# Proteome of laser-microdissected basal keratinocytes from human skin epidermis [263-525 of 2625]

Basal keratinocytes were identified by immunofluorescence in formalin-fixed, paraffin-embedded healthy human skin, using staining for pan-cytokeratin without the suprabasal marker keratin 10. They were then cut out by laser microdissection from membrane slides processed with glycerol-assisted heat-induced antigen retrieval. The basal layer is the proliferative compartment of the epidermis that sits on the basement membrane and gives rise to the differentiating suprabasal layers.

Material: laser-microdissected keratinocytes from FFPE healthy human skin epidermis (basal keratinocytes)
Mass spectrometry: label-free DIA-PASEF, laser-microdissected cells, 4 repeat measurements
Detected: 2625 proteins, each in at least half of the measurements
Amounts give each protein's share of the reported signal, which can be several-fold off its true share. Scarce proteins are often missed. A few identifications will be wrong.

CPNE3: 480 ppm; RPL9: 480 ppm; RALY: 480 ppm; LAMB3: 480 ppm; GPI: 480 ppm; FUBP3: 470 ppm; AKR1A1: 470 ppm; SET: 460 ppm; SNU13: 460 ppm; EEF1D: 460 ppm.
ESD: 460 ppm; RPS12: 460 ppm; HSPE1: 450 ppm; CTNND1: 450 ppm; TALDO1: 450 ppm; AK2: 450 ppm; SSBP1: 450 ppm; EHD2: 450 ppm; COMT: 440 ppm; AIMP1: 440 ppm.
COL6A2: 440 ppm; ANXA4: 440 ppm; NUMA1: 430 ppm; VDAC2: 430 ppm; PCBP2: 430 ppm; CAPNS2: 430 ppm; NONO: 420 ppm; ATP1B3: 420 ppm; RPL32: 420 ppm; HMGB2: 420 ppm.
PSME1: 420 ppm; STIP1: 420 ppm; AKR1C1: 420 ppm; HMGA1: 410 ppm; CTSD: 410 ppm; PTBP1: 410 ppm; RPL22: 400 ppm; PHB2: 400 ppm; EIF3CL/EIF3C: 400 ppm; UBA1: 400 ppm.
ATP5F1C: 400 ppm; ALDH9A1: 400 ppm; SNRPD3: 400 ppm; GSTO1: 400 ppm; WDR1: 400 ppm; MAPK1: 390 ppm; CCT3: 390 ppm; RPL23: 390 ppm; CDH1: 390 ppm; CCT6A: 390 ppm.
VPS35: 390 ppm; LMNB2: 390 ppm; TRIM28: 390 ppm; GLO1: 390 ppm; BSG: 380 ppm; PSMA1: 380 ppm; GSS: 380 ppm; RPS5: 380 ppm; SLC2A1: 380 ppm; CSTB: 380 ppm.
DHX9: 380 ppm; PAFAH1B2: 380 ppm; ADH5: 380 ppm; PPP1CA: 370 ppm; ARHGDIA: 370 ppm; TCP1: 370 ppm; SNRPA: 370 ppm; MYL12B/MYL12A: 370 ppm; PHB1: 370 ppm; DYNC1H1: 370 ppm.
CORO1C: 370 ppm; PDCD6IP: 370 ppm; ANP32A: 370 ppm; HNRNPUL2: 370 ppm; RPL24: 370 ppm; PGAM1: 370 ppm; IDH1: 360 ppm; PCMT1: 360 ppm; LAMP2: 360 ppm; U2AF1: 360 ppm.
DDB1: 360 ppm; AARS1: 360 ppm; GFUS: 360 ppm; SRSF10: 360 ppm; HSPD1: 360 ppm; SMC1A: 360 ppm; RAB10: 360 ppm; HNRNPDL: 360 ppm; RAB1B: 350 ppm; CCT8: 350 ppm.
GOT2: 350 ppm; UQCRC1: 350 ppm; AK4: 350 ppm; HSD17B10: 350 ppm; RPLP2: 350 ppm; CAST: 350 ppm; ILF2: 350 ppm; RPL17: 350 ppm; PRKDC: 340 ppm; KRT6B: 340 ppm.
RBM3: 340 ppm; RNPEP: 340 ppm; GLOD4: 340 ppm; SNRPD2: 340 ppm; KHSRP: 340 ppm; ALYREF: 340 ppm; PAFAH1B3: 340 ppm; FUBP1: 340 ppm; ITGB1: 330 ppm; DDX3X: 330 ppm.
SRSF7: 330 ppm; CASP14: 330 ppm; SUPT16H: 330 ppm; RAB11B: 330 ppm; DYNLL2: 330 ppm; SNRPB/SNRPN: 330 ppm; CYB5R3: 330 ppm; SUMO1: 330 ppm; PPA1: 330 ppm; UBE2N: 320 ppm.
CTTN: 320 ppm; PFKL: 320 ppm; DYNLL1: 320 ppm; EIF4B: 320 ppm; NFIX: 320 ppm; TSN: 320 ppm; OTUB1: 320 ppm; IMPDH2: 320 ppm; YWHAG: 320 ppm; MYOF: 320 ppm.
EEF1B2: 310 ppm; POSTN: 310 ppm; ACAT1: 310 ppm; ATP5PO: 310 ppm; LAMC2: 310 ppm; CCT7: 310 ppm; CLTC: 310 ppm; RPL13A: 310 ppm; RPL5: 310 ppm; RPL14: 310 ppm.
DDOST: 310 ppm; NAP1L4: 300 ppm; CIRBP: 300 ppm; CCT4: 300 ppm; UGP2: 300 ppm; ITGA3: 300 ppm; RPL30: 300 ppm; TMPO: 300 ppm; ADK: 300 ppm; TGM3: 300 ppm.
ARF3/ARF1: 300 ppm; SPTBN1: 290 ppm; BUB3: 290 ppm; UQCRFS1: 290 ppm; BLVRB: 290 ppm; PSMA5: 290 ppm; SRSF1: 290 ppm; COL6A1: 290 ppm; THRAP3: 290 ppm; AK3: 290 ppm.
PRDX3: 290 ppm; ALDH3A2: 290 ppm; HNRNPA3: 290 ppm; EIF4A3: 290 ppm; FLNB: 290 ppm; SPTBN2: 290 ppm; RPS19: 290 ppm; PSMB1: 290 ppm; NDRG1: 290 ppm; SDHA: 290 ppm.
CAPZB: 280 ppm; CAPZA2: 280 ppm; FTL: 280 ppm; G3BP1: 280 ppm; ILF3: 280 ppm; SND1: 280 ppm; DDB2: 280 ppm; ARPC2: 280 ppm; RPL29: 280 ppm; ARHGDIB: 280 ppm.
SHMT1: 280 ppm; ARF4: 280 ppm; RSL1D1: 280 ppm; ACTR3: 280 ppm; ZNF185: 280 ppm; FAM83H: 280 ppm; DDX1: 270 ppm; DKC1: 270 ppm; EPPK1: 270 ppm; SUB1: 270 ppm.
PPL: 270 ppm; CRIP2: 270 ppm; DSTN: 270 ppm; INTS1: 270 ppm; KRT17: 270 ppm; PGM1: 270 ppm; IMPA2: 270 ppm; ARPC5: 270 ppm; CCT5: 260 ppm; RAP1B/RAP1A: 260 ppm.
PAFAH1B1: 260 ppm; GLUD1: 260 ppm; ACO2: 260 ppm; BLMH: 260 ppm; ACTR2: 260 ppm; CD207: 260 ppm; VPS4B: 260 ppm; NASP: 260 ppm; CAT: 260 ppm; CRYZ: 260 ppm.
DLD: 260 ppm; SOD2: 260 ppm; EIF3E: 250 ppm; DCD: 250 ppm; RCC2: 250 ppm; CAMK1D: 250 ppm; CAND1: 250 ppm; KARS1: 250 ppm; HADHA: 250 ppm; ARPC1A: 250 ppm.
PRKCSH: 250 ppm; CYBRD1: 250 ppm; ECHS1: 250 ppm; PSMB4: 250 ppm; MAPRE1: 250 ppm; COX5B: 250 ppm; NDUFC2: 250 ppm; B2M: 250 ppm; EIF6: 240 ppm; CALR: 240 ppm.
CAVIN1: 240 ppm; ATP5IF1: 240 ppm; ATIC: 240 ppm; SSB: 240 ppm; PGRMC1: 240 ppm; ORM1: 240 ppm; SOD3: 240 ppm; NAPRT: 240 ppm; SNRPD1: 230 ppm; PPP2CB/PPP2CA: 230 ppm.
UQCRQ: 230 ppm; SRI: 230 ppm; MAP4: 230 ppm; PSMB6: 230 ppm; CTBP1: 230 ppm; SYNCRIP: 230 ppm; PSMD11: 230 ppm; RBBP4: 230 ppm; CSE1L: 230 ppm; FKBP3: 230 ppm.
SLC25A3: 230 ppm; TPM4: 230 ppm; TUBB6: 230 ppm; NIT2: 230 ppm; PYCARD: 230 ppm; YWHAH: 230 ppm; ALDH7A1: 220 ppm; NUDCD2: 220 ppm; LAMA3: 220 ppm; TNKS1BP1: 220 ppm.
COX4I1: 220 ppm; PGLS: 220 ppm; ACTA2: 220 ppm.